## Pep – Zinc finger protein on ecdysone puffs in Drosophila melanogaster

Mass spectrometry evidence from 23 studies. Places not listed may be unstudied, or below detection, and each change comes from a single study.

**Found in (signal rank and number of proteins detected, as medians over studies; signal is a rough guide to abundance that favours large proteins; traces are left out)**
* testis [no. 230 of 5700 (1 study)]
* head [no. 450 of 4600 (4 studies, 110 to 750)]
* S2 cells [no. 260 of 1400 (1 study)]
* prepupa [no. 590 of 6900 (1 study)]
* S2 cells (Drosophila melanogaster with Cricket paralysis virus) [no. 270 of 1400 (1 study)]
* S2R+ cells [no. 540 of 4200 (1 study)]
* flight muscle [no. 590 of 2200 (1 study)]
* embryo [no. 520 of 1600 (1 study)]
* larva [no. 940 of 5100 (2 studies, 760 to 1100)]
* male accessory gland [no. 540 of 1500 (1 study)]
* whole body [no. 860 of 3100 (3 studies, 680 to 980)]
* midgut [no. 920 of 2400 (1 study)]
* female reproductive tract [no. 800 of 1700 (1 study)]
* preblastoderm embryo extract [no. 1200 of 2500 (1 study)]

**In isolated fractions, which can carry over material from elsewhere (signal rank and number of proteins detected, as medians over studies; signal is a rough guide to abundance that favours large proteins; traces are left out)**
* Kc167 cells, nucleus [no. 59 of 3600 (1 study)]
* ovarian somatic cells, chromatin [no. 30 of 690 (1 study)]
* embryo, nucleus [no. 120 of 3600 (1 study)]
* S2 cells, lipid droplets [no. 250 of 4100 (1 study)]
* L2-4 cells, chromatin [no. 260 of 3400 (1 study)]
* L2-4 cells, final pellet [no. 270 of 3300 (1 study)]
* brain, mitochondria [no. 280 of 2000 (1 study)]
* L2-4 cells, soluble nuclear extract [no. 620 of 3800 (1 study)]
* L2-4 cells, membranes [no. 710 of 3900 (1 study)]
* L2-4 cells, cytoplasm [no. 760 of 3300 (1 study)]

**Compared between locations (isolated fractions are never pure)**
* Drosophila melanogaster | jump muscle vs flight muscle | 2× higher (n=2)